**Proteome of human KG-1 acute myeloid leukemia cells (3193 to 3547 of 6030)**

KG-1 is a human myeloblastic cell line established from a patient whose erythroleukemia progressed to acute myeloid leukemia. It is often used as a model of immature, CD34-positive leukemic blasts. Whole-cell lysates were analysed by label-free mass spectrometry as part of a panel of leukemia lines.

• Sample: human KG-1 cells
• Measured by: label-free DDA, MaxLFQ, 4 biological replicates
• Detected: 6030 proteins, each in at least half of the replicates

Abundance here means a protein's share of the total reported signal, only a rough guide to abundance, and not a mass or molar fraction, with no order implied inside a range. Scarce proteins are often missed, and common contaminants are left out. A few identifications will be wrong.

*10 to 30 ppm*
AAK1 (AP2-associated protein kinase 1); ABCB7 (Iron-sulfur clusters transporter ABCB7, mitochondrial); ABCC1 (Multidrug resistance-associated protein 1); ABHD16A (Phosphatidylserine lipase ABHD16A); ABT1 (Activator of basal transcription 1); ACSF2 (Medium-chain acyl-CoA ligase ACSF2, mitochondrial); ACSL1 (Long-chain-fatty-acid--CoA ligase 1); ACTR8 (Actin-related protein 8); ADD3 (Gamma-adducin); AGPAT3 (1-acyl-sn-glycerol-3-phosphate acyltransferase gamma); AK6 (Adenylate kinase isoenzyme 6); ALDH3A2 (Aldehyde dehydrogenase family 3 member A2); ALDH6A1 (Methylmalonate-semialdehyde/malonate-semialdehyde dehydrogenase [acylating], mitochondrial); ALOX5AP (Arachidonate 5-lipoxygenase-activating protein); ANAPC5 (Anaphase-promoting complex subunit 5); ANKRD17 (Ankyrin repeat domain-containing protein 17).
ANKS1A (Ankyrin repeat and SAM domain-containing protein 1A); AP1G2 (AP-1 complex subunit gamma-like 2); APOBEC3C (DNA dC->dU-editing enzyme APOBEC-3C); ARFGEF2 (Brefeldin A-inhibited guanine nucleotide-exchange protein 2); ARFIP1 (Arfaptin-1); ASPSCR1 (Tether containing UBX domain for GLUT4); ATF1 (Cyclic AMP-dependent transcription factor ATF-1); ATG4B (Cysteine protease ATG4B); ATM (Serine-protein kinase ATM); AVEN (Cell death regulator Aven); BABAM2 (BRISC and BRCA1-A complex member 2); BACC1 (BPTF-associated chromatin complex component 1); BPHL (Serine hydrolase BPHL); BUD23 (18S rRNA (guanine-N(7))-methyltransferase); C1orf50 (Uncharacterized protein C1orf50); CAPN7 (Calpain-7).
CBL (E3 ubiquitin-protein ligase CBL); CBX2 (Chromobox protein homolog 2); CBX4 (E3 SUMO-protein ligase CBX4); CCDC137 (Coiled-coil domain-containing protein 137); CCDC88C (Protein Daple); CCDC9 (Coiled-coil domain-containing protein 9); CCDC93 (Coiled-coil domain-containing protein 93); CCM2 (Cerebral cavernous malformations 2 protein); CCNK (Cyclin-K); CCZ1/CCZ1B (Vacuolar fusion protein CCZ1 homolog); CD2BP2 (CD2 antigen cytoplasmic tail-binding protein 2); CDC16 (Cell division cycle protein 16 homolog); CDC23 (Cell division cycle protein 23 homolog); CDK2 (Cyclin-dependent kinase 2); CDK2AP1/CDK2AP2 (Cyclin-dependent kinase 2-associated protein 1); CDK9 (Cyclin-dependent kinase 9).
CDKN2C (Cyclin-dependent kinase 4 inhibitor C); CENPV (Centromere protein V); CEP350 (Centrosome-associated protein 350); CFAP298 (Cilia- and flagella-associated protein 298); CFDP1 (Craniofacial development protein 1); CGAS (Cyclic GMP-AMP synthase); CHD8 (Chromodomain-helicase-DNA-binding protein 8); CHEK2 (Serine/threonine-protein kinase Chk2); CHMP1B (Charged multivesicular body protein 1b); CHMP2A (Charged multivesicular body protein 2a); CHMP2B (Charged multivesicular body protein 2b); CHRAC1 (Chromatin accessibility complex protein 1); CLEC11A (C-type lectin domain family 11 member A); CLTCL1 (Clathrin heavy chain 2); CMBL (Carboxymethylenebutenolidase homolog); CNNM4 (Metal transporter CNNM4).
CNOT11 (CCR4-NOT transcription complex subunit 11); CNOT4 (CCR4-NOT transcription complex subunit 4); COA3 (Cytochrome c oxidase assembly factor 3 homolog, mitochondrial); COA4 (Cytochrome c oxidase assembly factor 4 homolog, mitochondrial); COG2 (Conserved oligomeric Golgi complex subunit 2); COG4 (Conserved oligomeric Golgi complex subunit 4); COG5 (Conserved oligomeric Golgi complex subunit 5); COIL (Coilin); COPS8 (COP9 signalosome complex subunit 8); COQ5 (2-methoxy-6-polyprenyl-1,4-benzoquinol methylase, mitochondrial); CPD (Carboxypeptidase D); CRYGD (Gamma-crystallin D); CSNK1D (Casein kinase I isoform delta); DAXX (Death domain-associated protein 6); DBT (Lipoamide acyltransferase component of branched-chain alpha-keto acid dehydrogenase complex, mitochondrial); DCP1A (mRNA-decapping enzyme 1A).
DCUN1D5 (DCN1-like protein 5); DDB2 (DNA damage-binding protein 2); DDX49 (Probable ATP-dependent RNA helicase DDX49); DDX55 (ATP-dependent RNA helicase DDX55); DECR2 (Peroxisomal 2,4-dienoyl-CoA reductase [(3E)-enoyl-CoA-producing]); DENND1C (DENN domain-containing protein 1C); DGAT1 (Diacylglycerol O-acyltransferase 1); DGLUCY (D-glutamate cyclase, mitochondrial); DNAJB12 (DnaJ homolog subfamily B member 12); DNAJC17 (DnaJ homolog subfamily C member 17); DNAJC5 (DnaJ homolog subfamily C member 5); DPM3 (Dolichol-phosphate mannosyltransferase subunit 3); DSCC1 (Sister chromatid cohesion protein DCC1); DTD1 (D-aminoacyl-tRNA deacylase 1); DYNLT1 (Dynein light chain Tctex-type 1); DYRK1A (Dual specificity tyrosine-phosphorylation-regulated kinase 1A).
EEF2K (Eukaryotic elongation factor 2 kinase); EIPR1 (EARP and GARP complex-interacting protein 1); EMC2 (ER membrane protein complex subunit 2); ENG (Endoglin); EP400 (E1A-binding protein p400); EPN1 (Epsin-1); ERAL1 (GTPase Era, mitochondrial); ERCC3 (General transcription and DNA repair factor IIH helicase/translocase subunit XPB); ETFDH (Electron transfer flavoprotein-ubiquinone oxidoreductase, mitochondrial); EXOC6 (Exocyst complex component 6); EXOSC1 (Exosome complex component CSL4); FASTKD5 (FAST kinase domain-containing protein 5, mitochondrial); FBP1 (Fructose-1,6-bisphosphatase 1); FGFR1OP2 (FGFR1 oncogene partner 2); FIS1 (Mitochondrial fission 1 protein); FMR1 (Fragile X messenger ribonucleoprotein 1).
FN3KRP (Ketosamine-3-kinase); FRY (Protein furry homolog); FXR2 (RNA-binding protein FXR2); GABARAPL2 (Gamma-aminobutyric acid receptor-associated protein-like 2); GABPB1 (GA-binding protein subunit beta-1); GALNS (N-acetylgalactosamine-6-sulfatase); GALNT1 (Polypeptide N-acetylgalactosaminyltransferase 1); GAMT (Guanidinoacetate N-methyltransferase); GDE1 (Glycerophosphodiester phosphodiesterase 1); GEMIN2 (Gem-associated protein 2); GFM2 (Ribosome-releasing factor 2, mitochondrial); GGPS1 (Geranylgeranyl pyrophosphate synthase); GGT1 (Glutathione hydrolase 1 proenzyme); GLA (Alpha-galactosidase A); GLRX (Glutaredoxin-1); GNA15 (Guanine nucleotide-binding protein subunit alpha-15).
GNG10/DNAJC25 (Guanine nucleotide-binding protein G(I)/G(S)/G(O) subunit gamma-10); GPAA1 (GPI-anchor transamidase component GPAA1); GPAT4 (Glycerol-3-phosphate acyltransferase 4); GPN1 (GPN-loop GTPase 1); GPX1 (Glutathione peroxidase 1); GTF2E2 (Transcription initiation factor IIE subunit beta); GTF2H2/GTF2H2C (General transcription factor IIH subunit 2); GTF3C3 (General transcription factor 3C polypeptide 3); HEBP1 (Heme-binding protein 1); HEXIM1 (Protein HEXIM1); HIKESHI (Protein Hikeshi); HLA-DPB1 (HLA class II histocompatibility antigen, DP beta 1 chain); HMMR (Hyaluronan mediated motility receptor); HNRNPLL (Heterogeneous nuclear ribonucleoprotein L-like); HS1BP3 (HCLS1-binding protein 3); HTRA2 (Serine protease HTRA2, mitochondrial).
HVCN1 (Voltage-gated hydrogen channel 1); INTS7 (Integrator complex subunit 7); IRAK4 (Interleukin-1 receptor-associated kinase 4); ISOC1 (Isochorismatase domain-containing protein 1); ISOC2 (Isochorismatase domain-containing protein 2); JAGN1 (Protein jagunal homolog 1); KAT7 (Histone acetyltransferase KAT7); KATNA1 (Katanin p60 ATPase-containing subunit A1); KDM5B (Lysine-specific demethylase 5B); KGD4 (Alpha-ketoglutarate dehydrogenase component 4); KIF1B (Kinesin-like protein KIF1B); KIF20B (Kinesin-like protein KIF20B); KIN (DNA/RNA-binding protein KIN17); KMT2D (Histone-lysine N-methyltransferase 2D); LAGE3 (EKC/KEOPS complex subunit LAGE3); LANCL2 (LanC-like protein 2).
LDAH (Lipid droplet-associated hydrolase); LIN7C (Protein lin-7 homolog C); LIPA (Lysosomal acid lipase/cholesteryl ester hydrolase); LNPEP (Leucyl-cystinyl aminopeptidase); LRRC41 (Leucine-rich repeat-containing protein 41); LRRC58 (Leucine-rich repeat-containing protein 58); LRRC8D (Volume-regulated anion channel subunit LRRC8D); MAEA (E3 ubiquitin-protein transferase MAEA); MAP2K3 (Dual specificity mitogen-activated protein kinase kinase 3); MAZ (Myc-associated zinc finger protein); MCRIP1 (Mapk-regulated corepressor-interacting protein 1); MED23 (Mediator of RNA polymerase II transcription subunit 23); MEIS1 (Homeobox protein Meis1); MFF (Mitochondrial fission factor); MGAT2 (Alpha-1,6-mannosyl-glycoprotein 2-beta-N-acetylglucosaminyltransferase); MKRN2 (E3 ubiquitin-protein ligase makorin-2).
MMAB (Corrinoid adenosyltransferase MMAB); MMTAG2 (Multiple myeloma tumor-associated protein 2); MPHOSPH8 (M-phase phosphoprotein 8); MROH1 (Maestro heat-like repeat-containing protein family member 1); MRPL16 (Large ribosomal subunit protein uL16m); MRPL2 (Large ribosomal subunit protein uL2m); MRPL23 (Large ribosomal subunit protein uL23m); MRPL24 (Large ribosomal subunit protein uL24m); MRPL40 (Large ribosomal subunit protein mL40); MRPL42 (Large ribosomal subunit protein mL42); MRPL55 (Large ribosomal subunit protein mL55); MRPS11 (Small ribosomal subunit protein uS11m); MRPS12 (Small ribosomal subunit protein uS12m); MRPS28 (Small ribosomal subunit protein bS1m); MT-ND4 (NADH-ubiquinone oxidoreductase chain 4); MYD88 (Myeloid differentiation primary response protein MyD88).
MYG1 (MYG1 exonuclease); NCAPG2 (Condensin-2 complex subunit G2); NCBP2 (Nuclear cap-binding protein subunit 2); NDC1 (Nucleoporin NDC1); NDUFA3 (NADH dehydrogenase [ubiquinone] 1 alpha subcomplex subunit 3); NDUFAF3 (NADH dehydrogenase [ubiquinone] 1 alpha subcomplex assembly factor 3); NDUFAF7 (Protein arginine methyltransferase NDUFAF7, mitochondrial); NDUFB3 (NADH dehydrogenase [ubiquinone] 1 beta subcomplex subunit 3); NECAP2 (Adaptin ear-binding coat-associated protein 2); NELFE (Negative elongation factor E); NFKBIB (NF-kappa-B inhibitor beta); NIPSNAP1 (Protein NipSnap homolog 1); NIT1 (Deaminated glutathione amidase); NOM1 (Nucleolar MIF4G domain-containing protein 1); NOP10 (H/ACA ribonucleoprotein complex subunit 3); NOPCHAP1 (NOP protein chaperone 1).
NT5C (5'(3')-deoxyribonucleotidase, cytosolic type); NTMT1 (N-terminal Xaa-Pro-Lys N-methyltransferase 1); NUB1 (NEDD8 ultimate buster 1); NUDT4 (Diphosphoinositol polyphosphate phosphohydrolase 2); OBI1 (ORC ubiquitin ligase 1); OS9 (Protein OS-9); OSBPL5 (Oxysterol-binding protein-related protein 5); OSBPL9 (Oxysterol-binding protein-related protein 9); OSTC (Oligosaccharyltransferase complex subunit OSTC); PAAF1 (Proteasomal ATPase-associated factor 1); PALM (Paralemmin-1); PATL1 (Protein PAT1 homolog 1); PAXBP1 (PAX3- and PAX7-binding protein 1); PCCB (Propionyl-CoA carboxylase beta chain, mitochondrial); PCF11 (Pre-mRNA cleavage complex 2 protein Pcf11); PCYOX1 (Prenylcysteine oxidase 1).
PDPR (Pyruvate dehydrogenase phosphatase regulatory subunit, mitochondrial); PEF1 (Peflin); PIH1D1 (PIH1 domain-containing protein 1); PIK3C3 (Phosphatidylinositol 3-kinase catalytic subunit type 3); PIP5K1A (Phosphatidylinositol 4-phosphate 5-kinase type-1 alpha); PITPNA (Phosphatidylinositol transfer protein alpha isoform); PLEKHO2 (Pleckstrin homology domain-containing family O member 2); PNKD (Probable thioesterase PNKD); POLD3 (DNA polymerase delta subunit 3); POLR2G (DNA-directed RNA polymerase II subunit RPB7); POLR2I (DNA-directed RNA polymerase II subunit RPB9); POLR2J/POLR2J2/POLR2J3 (DNA-directed RNA polymerase II subunit RPB11-a); POLR3E (DNA-directed RNA polymerase III subunit RPC5); POMK (Protein O-mannose kinase); PPFIA1 (Liprin-alpha-1); PPP4R1 (Serine/threonine-protein phosphatase 4 regulatory subunit 1).
PREX1 (Phosphatidylinositol 3,4,5-trisphosphate-dependent Rac exchanger 1 protein); PSD4 (PH and SEC7 domain-containing protein 4); PSTPIP2 (Proline-serine-threonine phosphatase-interacting protein 2); PTPN12 (Tyrosine-protein phosphatase non-receptor type 12); PUM2 (Pumilio homolog 2); RAB5A (Ras-related protein Rab-5A); RAB5B (Ras-related protein Rab-5B); RABEP1 (Rab GTPase-binding effector protein 1); RABEP2 (Rab GTPase-binding effector protein 2); RABGAP1 (Rab GTPase-activating protein 1); RABGAP1L (Rab GTPase-activating protein 1-like); RAD23A (UV excision repair protein RAD23 homolog A); RAF1 (RAF proto-oncogene serine/threonine-protein kinase); RBM42 (RNA-binding protein 42); RDH14 (Retinol dehydrogenase 14); RGS14 (Regulator of G-protein signaling 14).
RHOF (Rho-related GTP-binding protein RhoF); RING1 (E3 ubiquitin-protein ligase RING1); RMDN3 (Regulator of microtubule dynamics protein 3); RMND5A (E3 ubiquitin-protein transferase RMND5A); RNF113A (E3 ubiquitin-protein ligase RNF113A); RNGTT (mRNA-capping enzyme); RP2 (Protein XRP2); RPAP1 (RNA polymerase II-associated protein 1); RPF1 (Ribosome production factor 1); RPL37 (Large ribosomal subunit protein eL37); RPTOR (Regulatory-associated protein of mTOR); RPUSD3 (Mitochondrial mRNA pseudouridine synthase RPUSD3); RSF1 (Remodeling and spacing factor 1); SAP130 (Histone deacetylase complex subunit SAP130); SAP30BP (SAP30-binding protein); SCYL2 (SCY1-like protein 2).
SDF4 (45 kDa calcium-binding protein); SDHC (Succinate dehydrogenase cytochrome b560 subunit, mitochondrial); SEC24B (Protein transport protein Sec24B); SFSWAP (Splicing factor, suppressor of white-apricot homolog); SHMT1 (Serine hydroxymethyltransferase, cytosolic); SHOC2 (Leucine-rich repeat protein SHOC-2); SLC27A4 (Long-chain fatty acid transport protein 4); SLC2A3/SLC2A14 (Solute carrier family 2, facilitated glucose transporter member 3); SLC43A3 (Equilibrative nucleobase transporter 1); SMAD2 (Mothers against decapentaplegic homolog 2); SMARCD1 (SWI/SNF-related matrix-associated actin-dependent regulator of chromatin subfamily D member 1); SMG1 (Serine/threonine-protein kinase SMG1); SNAPIN (SNARE-associated protein Snapin); SNX9 (Sorting nexin-9); SPAG5 (Sperm-associated antigen 5); SPIN1 (Spindlin-1).
SREK1 (Splicing regulatory glutamine/lysine-rich protein 1); STAMBP (STAM-binding protein); STAT5B (Signal transducer and activator of transcription 5B); STING1 (Stimulator of interferon genes protein); STRN4 (Striatin-4); STX5 (Syntaxin-5); STXBP5 (Syntaxin-binding protein 5); SUGP1 (SURP and G-patch domain-containing protein 1); SUGP2 (SURP and G-patch domain-containing protein 2); SYAP1 (Synapse-associated protein 1); TAMM41 (Phosphatidate cytidylyltransferase, mitochondrial); TATDN1 (Deoxyribonuclease TATDN1); TBC1D13 (TBC1 domain family member 13); TBC1D23 (TBC1 domain family member 23); TBC1D2B (TBC1 domain family member 2B); TCF25 (Ribosome quality control complex subunit TCF25).
TEX264 (Testis-expressed protein 264); TFB1M (Dimethyladenosine transferase 1, mitochondrial); TFCP2 (Alpha-globin transcription factor CP2); THTPA (Thiamine-triphosphatase); TIGAR (Fructose-2,6-bisphosphatase TIGAR); TIMM17B (Mitochondrial import inner membrane translocase subunit Tim17-B); TIMM23/TIMM23B (Mitochondrial import inner membrane translocase subunit Tim23); TIMM8A (Mitochondrial import inner membrane translocase subunit Tim8 A); TIMMDC1 (Complex I assembly factor TIMMDC1, mitochondrial); TLK2 (Serine/threonine-protein kinase tousled-like 2); TMED7/TICAM2 (Transmembrane emp24 domain-containing protein 7); TMEM205 (Transmembrane protein 205); TOPBP1 (DNA topoisomerase 2-binding protein 1); TOX (Thymocyte selection-associated high mobility group box protein TOX); TOX4 (TOX high mobility group box family member 4); TPRKB (EKC/KEOPS complex subunit TPRKB).
TRAFD1 (TRAF-type zinc finger domain-containing protein 1); TRIM24 (Transcription intermediary factor 1-alpha); TRIP4 (Activating signal cointegrator 1); TRUB2 (Pseudouridylate synthase TRUB2, mitochondrial); TTC27 (Tetratricopeptide repeat protein 27); TTC39C (Tetratricopeptide repeat protein 39C); TTC9C (Tetratricopeptide repeat protein 9C); UBE2E2 (Ubiquitin-conjugating enzyme E2 E2); UBE2G2 (Ubiquitin-conjugating enzyme E2 G2); UBE2Z (Ubiquitin-conjugating enzyme E2 Z); UBFD1 (Ubiquitin domain-containing protein UBFD1); UBLCP1 (Ubiquitin-like domain-containing CTD phosphatase 1); UBQLN2 (Ubiquilin-2); UBR1 (E3 ubiquitin-protein ligase UBR1); UBR2 (E3 ubiquitin-protein ligase UBR2); URI1 (Unconventional prefoldin RPB5 interactor 1).
USP25 (Ubiquitin carboxyl-terminal hydrolase 25); USP3 (Ubiquitin carboxyl-terminal hydrolase 3); USP34 (Ubiquitin carboxyl-terminal hydrolase 34); VAMP7 (Vesicle-associated membrane protein 7); VAV3 (Guanine nucleotide exchange factor VAV3); VPS35L (VPS35 endosomal protein-sorting factor-like); VPS36 (Vacuolar protein-sorting-associated protein 36); WDFY1 (WD repeat and FYVE domain-containing protein 1); WDR4 (tRNA (guanine-N(7)-)-methyltransferase non-catalytic subunit WDR4); WRN (Bifunctional 3'-5' exonuclease/ATP-dependent helicase WRN); XRN1 (5'-3' exoribonuclease 1); YES1 (Tyrosine-protein kinase Yes); YTHDF1 (YTH domain-containing family protein 1); ZCCHC3 (Zinc finger CCHC domain-containing protein 3); ZFAND6 (AN1-type zinc finger protein 6); ZMIZ1 (Zinc finger MIZ domain-containing protein 1).
ZNF280C (Zinc finger protein 280C); ZNG1B (Zinc-regulated GTPase metalloprotein activator 1B); ZNHIT6 (Box C/D snoRNA protein 1).